Proteome of sorted blood reticulocytes from wild-type mice (Mus musculus), Ypel5 control cohort (1 to 492 of 2460)

Reticulocytes were sorted from the blood of wild-type mice that served as controls for an erythroid-specific Ypel5 knockout. YPEL5 is a small protein induced late in erythropoiesis. The study proposes that it redirects the CTLH ubiquitin ligase toward RNA-regulatory proteins.

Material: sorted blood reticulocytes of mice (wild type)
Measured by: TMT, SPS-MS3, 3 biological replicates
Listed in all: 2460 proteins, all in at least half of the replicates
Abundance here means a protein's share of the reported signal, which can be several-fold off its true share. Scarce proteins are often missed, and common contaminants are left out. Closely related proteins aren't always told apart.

Hbb-b1 [0.74%]
Rps2 [0.34%]
Hspa4 [0.31%]
Aars1 [0.31%]
Hbz [0.3%]
Eef1a2 [0.3%]
Sptb [0.29%]
Hba-a1 [0.28%]
Hars1 [0.27%]
Tfrc [0.27%]
Eef1d [0.27%]
Mthfd1 [0.26%]
Hectd4 [0.25%]
Ddb1 [0.25%]
Tln1 [0.24%]
Ca1 [0.24%]
Hspa8 [0.23%]
Iars1 [0.23%]
Ipo5 [0.23%]
Stip1 [0.23%]
Mdh2 [0.23%]
Gcn1 [0.22%]
Vcl [0.22%]
P4hb [0.22%]
Add2 [0.21%]
Eif5b [0.21%]
Ddi2 [0.21%]
Eif3l [0.21%]
Aldh1a1 [0.21%]
Ca2 [0.21%]
Slfn14 [0.21%]
Ube2o [0.2%]
Cltc [0.2%]
Lars1 [0.2%]
Cul4b [0.2%]
Eef1a1 [0.2%]
Rrm1 [0.2%]
Nrd1 [0.2%]
Eif2s2 [0.19%]
Pdcd6ip [0.19%]
Usp7 [0.19%]
Serbp1 [0.19%]
Rps3a [0.19%]
Rps3 [0.19%]
Cct8 [0.19%]
Eif2s3y [0.19%]
Uba1 [0.19%]
Psmc5 [0.19%]
Rpl7 [0.18%]
Smc4 [0.18%]
Dars1 [0.18%]
Nt5c3a [0.18%]
Ap2a1 [0.18%]
Rpl18a [0.18%]
Carm1 [0.18%]
Farsb [0.18%]
Hsp90aa1 [0.17%]
Pklr [0.17%]
Cct5 [0.17%]
Usp9x [0.17%]
Arpc2 [0.17%]
Itpa [0.17%]
Rps11 [0.17%]
Rps9 [0.17%]
Pfkm [0.17%]
Blvrb [0.17%]
Ubr4 [0.17%]
Eef2 [0.17%]
Ap1b1 [0.17%]
Arf3 [0.17%]
Ldha [0.17%]
Ap2a2 [0.17%]
Itih2 [0.16%]
Rps4x [0.16%]
Pfn1 [0.16%]
Prdx2 [0.16%]
Ttll12 [0.16%]
Hbb-bs [0.16%]
Cct2 [0.16%]
Psmd11 [0.16%]
Cand1 [0.16%]
Rpl24 [0.16%]
Ipo9 [0.15%]
Pdia3 [0.15%]
Pafah1b1 [0.15%]
Xpo7 [0.15%]
Cct7 [0.15%]
Cct4 [0.15%]
Gars1 [0.15%]
Glo1 [0.15%]
Actr3 [0.15%]
Rpl7a [0.15%]
Ppia [0.15%]
Urod [0.15%]
Rpl8 [0.15%]
Rpsa [0.15%]
Nmt1 [0.15%]
Fasn [0.14%]
Eif5 [0.14%]
Ppid [0.14%]
Eif3b [0.14%]
Spta1 [0.14%]
Flna [0.14%]
Vcp [0.14%]
Cad [0.14%]
Fech [0.14%]
Rdx [0.14%]
Acsl1 [0.14%]
Gart [0.14%]
Pnp2 [0.14%]
Csnk1a1 [0.14%]
Alad [0.14%]
Tuba4a [0.14%]
Eef1g [0.14%]
Atp5f1a [0.14%]
Rpl4 [0.14%]
Rpl23a [0.14%]
Gda [0.14%]
Tars1 [0.14%]
Prdx1 [0.14%]
Swap70 [0.14%]
Ahcy [0.14%]
Gtpbp1 [0.14%]
Selenbp1 [0.13%]
Eif3i [0.13%]
Kxd1 [0.13%]
Rps23 [0.13%]
Acaa2 [0.13%]
Vars1 [0.13%]
Isg20 [0.13%]
Dnajc13 [0.13%]
Rpl19 [0.13%]
Pask [0.13%]
Psmd3 [0.13%]
Pa2g4 [0.13%]
Rars1 [0.13%]
Snca [0.13%]
Zzef1 [0.13%]
Pdlim1 [0.13%]
Hsph1 [0.13%]
Ankfy1 [0.13%]
Sri [0.13%]
Npepps [0.13%]
Epb41 [0.13%]
Eif3m [0.13%]
Taldo1 [0.13%]
Gpi [0.13%]
Tbca [0.13%]
Ruvbl2 [0.13%]
Eif2s1 [0.13%]
Rps10 [0.12%]
Trim58 [0.12%]
Picalm [0.12%]
Elob [0.12%]
Cnot1 [0.12%]
Phgdh [0.12%]
Dnm2 [0.12%]
Ago2 [0.12%]
Pabpc4 [0.12%]
Myh9 [0.12%]
Ywhaz [0.12%]
Gspt1 [0.12%]
Tgm2 [0.12%]
Rps18-ps5 [0.12%]
Rnf213 [0.12%]
Cul1 [0.12%]
Dpp3 [0.12%]
Blvra [0.12%]
Asrgl1 [0.12%]
Ybx1 [0.12%]
Qars1 [0.12%]
St13 [0.12%]
Nqo1 [0.12%]
Dmtn [0.12%]
Alb [0.12%]
Xpo1 [0.12%]
Hgs [0.12%]
Hadha [0.12%]
Cmpk2 [0.12%]
G3bp1 [0.12%]
Kif15 [0.12%]
Lta4h [0.12%]
Cpox [0.12%]
Eno1 [0.12%]
Cul4a [0.11%]
Otub1 [0.11%]
Gapdh [0.11%]
Pgk1 [0.11%]
Gclc [0.11%]
Bpgm [0.11%]
Ola1 [0.11%]
Eea1 [0.11%]
Psmc1 [0.11%]
Psma4 [0.11%]
Uba7 [0.11%]
Psmc2 [0.11%]
Tmod1 [0.11%]
Alas2 [0.11%]
Atp5f1b [0.11%]
Rpl31 [0.11%]
Psmd1 [0.11%]
Kpnb1 [0.11%]
Rpl10a [0.11%]
Pacsin2 [0.11%]
Metap2 [0.11%]
Psmd12 [0.11%]
Adsl [0.11%]
Cap1 [0.11%]
Herc1 [0.11%]
Akr1b1 [0.11%]
Rnpep [0.11%]
Lap3 [0.11%]
Prdx6 [0.11%]
Wdr26 [0.11%]
Prep [0.11%]
Eif3a [0.11%]
Psmc4 [0.11%]
Mthfd1l [0.11%]
Adh5 [0.11%]
Eif3e [0.11%]
Csnk2a1 [0.11%]
Mars1 [0.11%]
Wnk1 [0.11%]
Nhlrc2 [0.11%]
Thumpd3 [0.11%]
Vac14 [0.11%]
Etf1 [0.11%]
Larp1 [0.11%]
Cdv3 [0.11%]
Pir [0.11%]
Dhfr [0.1%]
Ahsa1 [0.1%]
Ehd1 [0.1%]
Abce1 [0.1%]
Yars [0.1%]
Usp5 [0.1%]
Faf1 [0.1%]
Ctps1 [0.1%]
Mpp1 [0.1%]
Cyb5r3 [0.1%]
Psme1 [0.1%]
Fermt3 [0.1%]
Caprin1 [0.1%]
Naa15 [0.1%]
Psmb5 [0.1%]
Smc2 [0.1%]
Ank1 [0.1%]
Eprs1 [0.1%]
Eif2a [0.1%]
Gm45713 [0.1%]
Sec14l2 [0.1%]
Hspa9 [0.1%]
Pmm2 [0.1%]
Gstm5 [0.1%]
Rfk [0.1%]
RTRAF [0.1%]
Hsp90ab1 [0.1%]
Csde1 [0.1%]
Cast [0.1%]
Rnf123 [0.1%]
Cars1 [0.1%]
Glod4 [0.099%]
Ap2m1 [0.099%]
Mdh1 [0.099%]
Add1 [0.099%]
Tkt [0.099%]
Thop1 [0.099%]
Cat [0.098%]
Huwe1 [0.098%]
Gbp7 [0.098%]
Hmbs [0.098%]
Capn1 [0.098%]
Phb1 [0.098%]
Rpl27a [0.097%]
Ide [0.097%]
Gpcpd1 [0.097%]
Ptgr1 [0.097%]
Syncrip [0.096%]
Nsf [0.096%]
Psmb2 [0.096%]
Wdr1 [0.096%]
Hsp90b1 [0.096%]
Psma1 [0.096%]
Hbb-y [0.096%]
Xrn1 [0.096%]
Taok3 [0.095%]
Calr [0.095%]
Rps6 [0.095%]
Cmpk1 [0.095%]
Ftl1 [0.095%]
Sdha [0.095%]
Rnh1 [0.094%]
Txnl1 [0.094%]
Apeh [0.094%]
Gapvd1 [0.094%]
Setd3 [0.094%]
Exoc4 [0.093%]
Ptpn6 [0.093%]
Tf [0.093%]
Ogt [0.093%]
Rpl9 [0.093%]
Psmb1 [0.092%]
Slk [0.092%]
Esd [0.092%]
Gps1 [0.092%]
Rplp2 [0.092%]
Adss2 [0.092%]
Dnajb4 [0.092%]
Rplp0 [0.092%]
Upf1 [0.092%]
Vps13c [0.092%]
Txn [0.092%]
Ncapg [0.091%]
Stard10 [0.091%]
Sptbn2 [0.091%]
Atp6v0d1 [0.091%]
Hprt1 [0.09%]
Tpi1 [0.09%]
Nap1l1 [0.09%]
Ppp2r1a [0.09%]
Nanp [0.09%]
Clic4 [0.09%]
Ddx3x [0.089%]
Fkbp15 [0.089%]
Usp45 [0.089%]
Ubac1 [0.089%]
Dnaja4 [0.089%]
Bcat2 [0.088%]
Hbb-bh1 [0.088%]
Eif3d [0.088%]
Herc4 [0.088%]
Atp6v1e1 [0.088%]
Rpl29 [0.088%]
Tnpo1 [0.087%]
Gstp1 [0.087%]
Xpnpep1 [0.087%]
Gusb [0.086%]
Aldoa [0.086%]
Blmh [0.086%]
Ran [0.086%]
Psmd2 [0.086%]
Rpl12 [0.085%]
Eif2ak1 [0.085%]
Rps24 [0.085%]
Aimp2 [0.084%]
Stat1 [0.084%]
Ncapd2 [0.084%]
Psmd13 [0.084%]
Rps8 [0.083%]
Pgp [0.083%]
Hspd1 [0.082%]
Mical3 [0.082%]
Gabarapl2 [0.082%]
Pnp [0.081%]
Epb42 [0.081%]
Arpc5 [0.081%]
Ywhae [0.081%]
Gak [0.081%]
Wars1 [0.081%]
Tpp2 [0.081%]
Eif3g [0.081%]
Srm [0.08%]
Eif3j2 [0.08%]
Ecpas [0.08%]
Canx [0.08%]
Aldh1a7 [0.08%]
Rpl38 [0.079%]
Ezr [0.079%]
Psmb4 [0.079%]
Crkl [0.079%]
C3 [0.079%]
Rpl36a [0.079%]
Pnpo [0.079%]
Eif4g1 [0.079%]
Gdi2 [0.079%]
Ywhah [0.078%]
Pcbp1 [0.078%]
Rpl6 [0.078%]
Wdr7 [0.078%]
Ywhag [0.078%]
Pitrm1 [0.078%]
Tpt1 [0.078%]
Gripap1 [0.078%]
Kif5a [0.078%]
Rack1 [0.078%]
Plaa [0.078%]
Aldh9a1 [0.078%]
Psmd4 [0.078%]
Cul3 [0.078%]
Hnrnph1 [0.077%]
Exoc2 [0.077%]
Impa1 [0.077%]
Eif2d [0.077%]
Tpm3 [0.077%]
Rpl37a [0.077%]
Sdsl [0.077%]
Rpl3 [0.077%]
Adk [0.076%]
Arih1 [0.076%]
Nudc [0.076%]
Ankrd28 [0.076%]
Rps12 [0.076%]
Tut7 [0.076%]
Kif5b [0.076%]
Efl1 [0.076%]
Exoc7 [0.075%]
Kif2a [0.075%]
Rpl21 [0.075%]
Hbs1l [0.075%]
Hint1 [0.075%]
Itsn1 [0.075%]
Glul [0.075%]
Rock1 [0.075%]
Cct6a [0.075%]
Arfgef1 [0.075%]
Usp25 [0.075%]
Ptbp1 [0.075%]
Coro7 [0.075%]
Atp6v1a [0.074%]
Ppa1 [0.074%]
Ranbp1 [0.074%]
Dapk2 [0.074%]
Ube2l3 [0.073%]
Eif3h [0.073%]
Eps15l1 [0.073%]
Ube2n [0.073%]
Sars [0.073%]
Tpd52l2 [0.073%]
Eif1a [0.073%]
Upf2 [0.073%]
Ap4e1 [0.073%]
Eif3c [0.073%]
Eif4e [0.073%]
Psmc6 [0.073%]
Tubb4b [0.072%]
Cdc37 [0.072%]
Erp29 [0.072%]
Mtor [0.072%]
Dld [0.072%]
Cpne1 [0.072%]
Ap3b1 [0.072%]
Cct3 [0.072%]
Tuba3a [0.072%]
Impdh2 [0.072%]
Pin4 [0.071%]
Lrrc47 [0.071%]
Htt [0.071%]
Kars [0.071%]
Crip1 [0.071%]
Iqgap1 [0.071%]
Cyrib [0.071%]
Mpst [0.071%]
Psmd6 [0.071%]
Ipo7 [0.071%]
Ddx19b [0.07%]
Optn [0.07%]
Copa [0.07%]
Synj1 [0.07%]
Dcaf8 [0.07%]
Dok1 [0.07%]
Chchd3 [0.07%]
Armt1 [0.07%]
Pdia4 [0.07%]
Hnrnpk [0.07%]
Kntc1 [0.07%]
Vps29 [0.069%]
Napg [0.069%]
Skic3 [0.069%]
Vps35 [0.069%]
Asl [0.069%]
Actr2 [0.069%]
Septin7 [0.069%]
Pcbp2 [0.068%]
Rock2 [0.068%]
Aimp1 [0.068%]
Usp15 [0.068%]
Rpl14 [0.068%]
Uqcrc2 [0.068%]
Ppp5c [0.068%]
Eps15 [0.067%]
Gtpbp2 [0.067%]
Ap2b1 [0.067%]
Abcf1 [0.067%]
G6pdx [0.067%]
Psph [0.067%]
Myo9b [0.066%]
Prrc2c [0.066%]
Pcmt1 [0.066%]
Gmps [0.066%]
Prkaa1 [0.066%]
Sucla2 [0.066%]
Rpl5 [0.066%]

Globins, spectrin, carbonic anhydrases 1 and 2, beta-adducin and the transferrin receptor mark these as erythroid cells. Beta-globin leads, but alpha globin ranks only eighth, with ribosomal, chaperone and tRNA synthetase proteins close behind. Y-linked EIF2S3Y is detected, so male animals are included.